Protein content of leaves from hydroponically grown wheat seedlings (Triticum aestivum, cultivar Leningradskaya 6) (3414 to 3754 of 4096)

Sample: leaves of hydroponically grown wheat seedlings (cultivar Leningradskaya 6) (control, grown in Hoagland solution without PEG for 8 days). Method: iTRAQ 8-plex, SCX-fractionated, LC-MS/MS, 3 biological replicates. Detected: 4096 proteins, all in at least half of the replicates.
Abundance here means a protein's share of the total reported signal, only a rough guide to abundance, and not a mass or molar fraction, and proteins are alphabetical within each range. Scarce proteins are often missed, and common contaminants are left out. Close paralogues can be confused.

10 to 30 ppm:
id	protein
A0A341NKT5	Uncharacterized protein
A0A3B5XYE0	PSII reaction center subunit V
A0A3B6BYG5	peptidylprolyl isomerase
A0A3B6C8Z4	Isocitrate lyase
A0A3B6CHQ1	RRM domain-containing protein
A0A3B6DN32	3-isopropylmalate dehydrogenase
A0A3B6FNH8	4-hydroxy-7-methoxy-3-oxo-3 4-dihydro-2H-1 4-benzoxazin-2-yl glucosidebeta-D-glucosidase
A0A3B6GLD6	Fe-S cluster assembly protein SufD
A0A3B6GP89	VHS domain-containing protein
A0A3B6HTB6	Ketoreductase domain-containing protein
A0A3B6HZ62	Protein TPLATE
A0A3B6KLA0	CCT-beta
A0A3B6LY08	Water stress and hypersensitive response domain-containing protein
A0A3B6NTT2	DCD domain-containing protein
A0A3B6QC70	Uncharacterized protein
A0A3B6QGX9	Thioredoxin reductase
A0A3B6TB89	BAG domain-containing protein
A0A3B6TP00	Thioredoxin domain-containing protein
CAMPLR22A2D_LOCUS2146	Trafficking protein particle complex subunit
CAMPLR22A2D_LOCUS2165	Genome assembly chromosome: II
CAMPLR22A2D_LOCUS2316	Genome assembly chromosome: II
CAMPLR22A2D_LOCUS3233	Glutathione hydrolase
CAMPLR22A2D_LOCUS4451	Genome assembly chromosome: II
Cht4	chitinase
CS120	Cold-shock protein CS120
LOC100146090	V-type proton ATPase subunit C
LOC100415847	MPBQ/MBSQ family SAM-binding methyltransferase profile domain-containing protein
LOC123040796	Heat shock 70 kDa protein 14
LOC123043824	NAD(P)H dehydrogenase (quinone)
LOC123044028	Xylulose kinase
LOC123044889	DUF1338 domain-containing protein
LOC123047360	Glycosyl hydrolase family 32 N-terminal domain-containing protein
LOC123051116	TATA-binding protein interacting (TIP20) domain-containing protein
LOC123054702	Thioredoxin domain-containing protein
LOC123054919	Dienelactone hydrolase domain-containing protein
LOC123061334	carbamoyl-phosphate synthase (glutamine-hydrolyzing)
LOC123061644	Pyruvate kinase
LOC123061887	30S ribosomal protein S20 chloroplastic
LOC123063057	AP-4 complex subunit epsilon
LOC123076902	tryptophan synthase
LOC123077165	Histone H2B
LOC123085320	Beta-galactosidase
LOC123085613	[acyl-carrier-protein] S-malonyltransferase
LOC123086806	Photosynthetic NDH subunit of subcomplex B 1 chloroplastic
LOC123087722	Dipeptidylpeptidase IV N-terminal domain-containing protein
LOC123088148	phosphoribosylamine--glycine ligase
LOC123088321	Haloacid dehalogenase-like hydrolase domain-containing protein 3
LOC123091887	beta-ketoacyl-[acyl-carrier-protein] synthase I
LOC123091970	NAC-A/B domain-containing protein
LOC123092281	Endoplasmic reticulum vesicle transporter C-terminal domain-containing protein
LOC123092565	Arginine biosynthesis bifunctional protein ArgJ chloroplastic
LOC123096504	NPH3 domain-containing protein
LOC123102103	Pyruvate dehydrogenase E1 component subunit beta
LOC123105222	Phenylalanine ammonia-lyase
LOC123112933	AIG1-type G domain-containing protein
LOC123113573	Glycolipid transfer protein domain-containing protein
LOC123119731	Chaperonin CPN60-2 mitochondrial
LOC123121536	cinnamyl-alcohol dehydrogenase
LOC123122928	Alpha-N-acetylglucosaminidase
LOC123125184	Glycosyltransferase
LOC123125582	chitinase
LOC123127680	Pentacotripeptide-repeat region of PRORP domain-containing protein
LOC123128880	Enoyl reductase (ER) domain-containing protein
LOC123143661	Calnexin
LOC123144627	Cytochrome b-c1 complex subunit Rieske mitochondrial
LOC123145447	PLAT domain-containing protein
LOC123145758	Subtilisin-like protease
LOC123145812	Protein kinase domain-containing protein
LOC123147603	K Homology domain-containing protein
LOC123149336	Probable alanine--tRNA ligase chloroplastic
LOC123149843	Sucrose synthase
LOC123151528	GDP-mannose 4 6-dehydratase
LOC123154284	Activator of Hsp90 ATPase AHSA1-like N-terminal domain-containing protein
LOC123160306	AB hydrolase-1 domain-containing protein
LOC123164744	LIM zinc-binding domain-containing protein
LOC123169172	Lipoxygenase
LOC123179990	Nuclear pore complex protein NUP43
LOC123180029	Glucose-6-phosphate isomerase
LOC123180709	Uncharacterized protein
LOC123182276	Uncharacterized protein
LOC123187965	Strictosidine synthase conserved region domain-containing protein
LOC123189421	Glyceraldehyde-3-phosphate dehydrogenase
LOC123189760	acetylornithine transaminase
LOC123190008	H15 domain-containing protein
LOC543250	Dehydrin
LOC543476	Uncharacterized protein
Pr-1-19	Pathogenesis-related protein 1-19
TRAES_3BF151800020CFD_c1	(bread wheat) hypothetical protein
WRN2	S-like RNase

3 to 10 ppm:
gene or accession	description
A0A1D5Y644	UBC core domain-containing protein
A0A341Z185	HMA domain-containing protein
A0A3B5Y1I8	Coatomer subunit delta
A0A3B5Y3G9	Proline-rich family protein
A0A3B5YQX7	Outer envelope pore protein 16 chloroplastic
A0A3B5YRE5	Uncharacterized protein
A0A3B5YVQ2	HD domain-containing protein
A0A3B5Z0I8	Uncharacterized protein
A0A3B5ZVA3	Nitronate monooxygenase domain-containing protein
A0A3B6A2S9	RNA helicase
A0A3B6B2M3	Uncharacterized protein
A0A3B6B6I4	Uncharacterized protein
A0A3B6C116	Ataxin-2 C-terminal domain-containing protein
A0A3B6DF66	La protein 1
A0A3B6EEF6	Prefoldin subunit 6
A0A3B6EI40	Malic enzyme
A0A3B6EKD4	Vacuolar protein-sorting-associated protein 36
A0A3B6EM75	Rhodanese domain-containing protein
A0A3B6EN06	Uncharacterized protein
A0A3B6ESH1	C3H1-type domain-containing protein
A0A3B6ETJ2	DUF255 domain-containing protein
A0A3B6FKP0	PH domain-containing protein
A0A3B6FSD3	4-hydroxy-7-methoxy-3-oxo-3 4-dihydro-2H-1 4-benzoxazin-2-yl glucosidebeta-D-glucosidase
A0A3B6GTM3	Uncharacterized protein
A0A3B6HSN4	ATPase F1/V1/A1 complex alpha/beta subunit nucleotide-binding domain-containing protein
A0A3B6I7E8	VWFA domain-containing protein
A0A3B6JKD1	Uncharacterized protein
A0A3B6LKD0	Uncharacterized protein
A0A3B6LLW3	50S ribosomal protein L32 chloroplastic
A0A3B6LMT3	SET domain-containing protein
A0A3B6LZ61	RRM domain-containing protein
A0A3B6MJF5	Ribulose bisphosphate carboxylase large chain
A0A3B6MMJ5	Phosphoribulokinase/uridine kinase domain-containing protein
A0A3B6MS70	AB hydrolase-1 domain-containing protein
A0A3B6MSG9	Eukaryotic translation initiation factor 3 subunit C
A0A3B6N0X7	ADF-H domain-containing protein
A0A3B6NTF1	ATP synthase subunit O mitochondrial
A0A3B6NTL6	Uncharacterized protein
A0A3B6PHX2	Nucleoid-associated protein
A0A3B6R885	3-phosphoshikimate 1-carboxyvinyltransferase
A0A3B6RE94	H(+)-exporting diphosphatase
A0A3B6RM38	Serine/threonine-protein phosphatase
A0A3B6SEI9	Thylakoid membrane protein slr0575
A0A3B6TV57	C3H1-type domain-containing protein
A0A3B6TXX4	PsbP C-terminal domain-containing protein
A0A3B6UD03	ATP synthase epsilon chain chloroplastic
CaM13-7A	Calmodulin
CAMPLR22A2D_LOCUS1157	Genome assembly chromosome: II
CAMPLR22A2D_LOCUS1581	beta-ketoacyl-[acyl-carrier-protein] synthase I
CAMPLR22A2D_LOCUS2002	Mitochondrial pyruvate carrier
CAMPLR22A2D_LOCUS2504	Genome assembly chromosome: II
CAMPLR22A2D_LOCUS2688	Genome assembly chromosome: II
CAMPLR22A2D_LOCUS4271	coproporphyrinogen oxidase
CAMPLR22A2D_LOCUS5456	Genome assembly chromosome: II
CAMPLR22A2D_LOCUS5807	Pre-mRNA cleavage factor Im 25 kDa subunit
CENH3	Centromeric histone 3
clpP	ATP-dependent Clp protease proteolytic subunit
eIF4E	Eukaryotic translation initiation factor 4E-1
FBA14	Fructose-bisphosphate aldolase
Fer-5B	Ferritin
HOP	Hsp70-Hsp90 organizing protein
LEA5	LEA protein
LOC101290632	Nascent polypeptide-associated complex subunit beta
LOC123042118	Pectinesterase inhibitor domain-containing protein
LOC123042615	Thiol-disulfide oxudoreductase DCC
LOC123043616	Peptidylprolyl isomerase
LOC123044375	eRF1 domain-containing protein
LOC123044574	Mitochondrial pyruvate carrier
LOC123044758	Zeta-carotene desaturase
LOC123044848	WW domain-binding protein 11
LOC123044941	valine--tRNA ligase
LOC123045533	Nuclear speckle splicing regulatory protein 1 N-terminal domain-containing protein
LOC123046185	Uncharacterized protein
LOC123046377	DUF4704 domain-containing protein
LOC123046863	Thioredoxin domain-containing protein
LOC123046940	Alpha-galactosidase
LOC123051178	peptidylprolyl isomerase
LOC123051573	thioredoxin-dependent peroxiredoxin
LOC123051728	Altered inheritance of mitochondria protein 32
LOC123051905	Pyruvate kinase
LOC123051908	FAD-binding PCMH-type domain-containing protein
LOC123052821	valine--tRNA ligase
LOC123054394	glucose-6-phosphate 1-epimerase
LOC123056208	AB hydrolase-1 domain-containing protein
LOC123056662	Fe-S cluster assembly protein SufD
LOC123059824	Fructose-bisphosphate aldolase
LOC123061550	acylaminoacyl-peptidase
LOC123061763	Ribosomal L28e/Mak16 domain-containing protein
LOC123062556	Inositol-tetrakisphosphate 1-kinase
LOC123063559	NAD-dependent epimerase/dehydratase domain-containing protein
LOC123069556	CTLH domain-containing protein
LOC123071222	Trans-cinnamate 4-monooxygenase
LOC123072796	mRNA cap-binding protein
LOC123074686	Histone H3
LOC123077249	RAP domain-containing protein
LOC123077480	UBC core domain-containing protein
LOC123077841	Water stress and hypersensitive response domain-containing protein
LOC123078835	Phospholipase A1
LOC123078850	Glycylpeptide N-tetradecanoyltransferase
LOC123078918	chitinase
LOC123078979	THAP4-like heme-binding beta-barrel domain-containing protein
LOC123078986	30S ribosomal protein S20 chloroplastic
LOC123079645	Carboxypeptidase
LOC123080711	Pyridoxal phosphate homeostasis protein
LOC123085039	X8 domain-containing protein
LOC123085532	Thioredoxin domain-containing protein
LOC123086676	NIF system FeS cluster assembly NifU C-terminal domain-containing protein
LOC123087429	Short-chain dehydrogenase/reductase
LOC123087567	U2A'/phosphoprotein 32 family A C-terminal domain-containing protein
LOC123087811	Calreticulin
LOC123088262	RRM domain-containing protein
LOC123089437	Glutathione transferase
LOC123089438	glutathione transferase
LOC123090461	ABC transporter domain-containing protein
LOC123092316	Adenylosuccinate lyase
LOC123092416	[acyl-carrier-protein] S-malonyltransferase
LOC123093468	Chaperonin CPN60-2 mitochondrial
LOC123094900	Bet v I/Major latex protein domain-containing protein
LOC123095584	Class 2 transcription repressor beta subunit
LOC123095925	Glutamate decarboxylase
LOC123097355	68 kDa protein HP68
LOC123097653	Adenylosuccinate lyase
LOC123098484	Histone H2B
LOC123098748	Chaperonin CPN60-2 mitochondrial
LOC123102141	MPBQ/MBSQ family SAM-binding methyltransferase profile domain-containing protein
LOC123102257	glutathione transferase
LOC123102625	Lumazine-binding domain-containing protein
LOC123102660	Probable bifunctional methylthioribulose-1-phosphate dehydratase/enolase-phosphatase E1
LOC123102902	Dihydrolipoamide acetyltransferase component of pyruvate dehydrogenase complex
LOC123103305	CBS domain-containing protein
LOC123103642	glucan endo-1 3-beta-D-glucosidase
LOC123103892	AB hydrolase-1 domain-containing protein
LOC123104667	MaoC-like domain-containing protein
LOC123106100	Nucleoside phosphorylase domain-containing protein
LOC123106411	Uncharacterized protein
LOC123107036	SHSP domain-containing protein
LOC123110296	Agenet domain-containing protein
LOC123110688	Mitochondrial import inner membrane translocase subunit
LOC123111435	Carbamoyl-phosphate synthase small subunit N-terminal domain-containing protein
LOC123111519	Plastid lipid-associated protein/fibrillin conserved domain-containing protein
LOC123112653	Uncharacterized protein
LOC123112897	UspA domain-containing protein
LOC123113326	Beta-glucosidase
LOC123113336	Dihydrolipoyl dehydrogenase
LOC123113372	UDP-glucose 6-dehydrogenase
LOC123113859	S5 DRBM domain-containing protein
LOC123114328	Uncharacterized protein
LOC123114430	Uncharacterized protein
LOC123116156	SHSP domain-containing protein
LOC123119124	Histone H2B
LOC123119505	Peptidase M20 dimerisation domain-containing protein
LOC123119695	Mitochondrial import inner membrane translocase subunit
LOC123119809	Lumazine-binding domain-containing protein
LOC123120553	Carbamoyl-phosphate synthase small subunit N-terminal domain-containing protein
LOC123123487	ADF-H domain-containing protein
LOC123123600	phosphoribosylformylglycinamidine cyclo-ligase
LOC123124114	Deoxyuridine 5'-triphosphate nucleotidohydrolase
LOC123125847	Histone H2A
LOC123127293	Aminopeptidase
LOC123127793	Lipocalin/cytosolic fatty-acid binding domain-containing protein
LOC123128241	K Homology domain-containing protein
LOC123128247	Uncharacterized protein
LOC123128381	Anion-transporting ATPase-like domain-containing protein
LOC123128384	Expansin
LOC123128995	CBS domain-containing protein
LOC123131612	Ubiquitin-like domain-containing protein
LOC123133453	Guanosine nucleotide diphosphate dissociation inhibitor
LOC123135098	Uncharacterized protein
LOC123135384	RuBisCO large subunit-binding protein subunit beta chloroplastic
LOC123135495	NAD-dependent epimerase/dehydratase domain-containing protein
LOC123135568	RRM domain-containing protein
LOC123136139	Calnexin
LOC123137254	Apoptosis inhibitor 5
LOC123137333	Rhodanese domain-containing protein
LOC123137376	Protein HHL1 chloroplastic
LOC123137564	CN hydrolase domain-containing protein
LOC123138562	Allyl alcohol dehydrogenase-like protein
LOC123139359	NADH dehydrogenase [ubiquinone] flavoprotein 2 mitochondrial
LOC123139971	Divinyl chlorophyllide a 8-vinyl-reductase chloroplastic
LOC123139980	O-methyltransferase domain-containing protein
LOC123143047	Beta-fructofuranosidase
LOC123143521	Photosystem II 5 kDa protein chloroplastic
LOC123144757	Asparagine synthetase [glutamine-hydrolyzing]
LOC123145317	Peptidase A1 domain-containing protein
LOC123145840	Uncharacterized protein
LOC123145848	Dehydrin
LOC123146328	L-ascorbate peroxidase
LOC123148444	FAD-binding PCMH-type domain-containing protein
LOC123149440	PsbP C-terminal domain-containing protein
LOC123150254	Acylphosphatase
LOC123151383	Uncharacterized protein
LOC123154873	YTH domain-containing family protein
LOC123157097	Carbohydrate kinase PfkB domain-containing protein
LOC123157108	GAT domain-containing protein
LOC123157466	Peptidase A1 domain-containing protein
LOC123158545	transaldolase
LOC123160801	Uncharacterized protein
LOC123163959	DCD domain-containing protein
LOC123164598	Uncharacterized protein
LOC123165369	Uncharacterized protein
LOC123165396	N-acyl-aliphatic-L-amino acid amidohydrolase
LOC123165481	GDSL esterase/lipase
LOC123166238	Uncharacterized protein
LOC123166526	indole-3-glycerol-phosphate synthase
LOC123166891	DJ-1/PfpI domain-containing protein
LOC123168641	Glutathione transferase
LOC123168707	Prolyl endopeptidase
LOC123168972	Chlorophyll a-b binding protein chloroplastic
LOC123181337	Methionine gamma-lyase
LOC123181634	Haloacid dehalogenase-like hydrolase domain-containing protein Sgpp
LOC123182964	Ketoreductase domain-containing protein
LOC123183156	Eukaryotic translation initiation factor 3 subunit D
LOC123183226	Protein CHUP1 chloroplastic
LOC123185350	Phytocyanin domain-containing protein
LOC123187119	Serine carboxypeptidase-like 18
LOC123187417	Peptidylprolyl isomerase
LOC123187597	PspA/IM30 family protein
LOC123187619	Cysteine proteinase inhibitor
LOC123187631	Ataxin-2 C-terminal domain-containing protein
LOC123188598	Glycine-rich RNA-binding protein
LOC123189123	SAM domain-containing protein
LOC123189483	Peroxidase
LOC123189923	STI1 domain-containing protein
LOC123190014	4-hydroxy-tetrahydrodipicolinate synthase
LOC123190606	C3H1-type domain-containing protein
LOC123190622	Uncharacterized protein
LOC542804	Uncharacterized protein
LOC542903	7 8-dihydroneopterin aldolase
LOC542908	Uncharacterized protein
LOC542984	lactoylglutathione lyase
LOC542989	Germin-like protein
LOC543245	ADF-H domain-containing protein
LOC543262	Tubulin beta chain
LOC543293	Dehydrin
PAL	Phenylalanine ammonia-lyase
PAL6	Phenylalanine ammonia-lyase
PURA	Adenylosuccinate synthetase chloroplastic
Q03387	Eukaryotic translation initiation factor isoform 4G-1
rpoA	DNA-directed RNA polymerase subunit alpha
TAA_ctg0616b.00230.1	THAP4-like heme-binding beta-barrel domain-containing protein
TOP6A	DNA topoisomerase 6 subunit A
TRAES_3BF013000040CFD_c1	Peptidase C14 caspase domain-containing protein
TRAES_3BF032900040CFD_c1	PX domain-containing protein
TRAES_3BF037800060CFD_c1	(bread wheat) hypothetical protein
TRAES_3BF048200060CFD_c1	RNA helicase
TRAES_3BF056900010CFD_c1	Prefoldin subunit 6
TRAES_3BF070600020CFD_c1	Subtilisin-chymotrypsin inhibitor-2A
TRAES_3BF073700020CFD_c1	KOW domain-containing protein
TRAES_3BF090800010CFD_c1	Cysteine proteinase inhibitor
TRAES_3BF091200140CFD_c1	DEAD-box ATP-dependent RNA helicase 40
TRAES_3BF098400070CFD_c1	Extradiol ring-cleavage dioxygenase class III enzyme subunit B domain-containing protein
W5ACM8	Delta-1-pyrroline-5-carboxylate synthase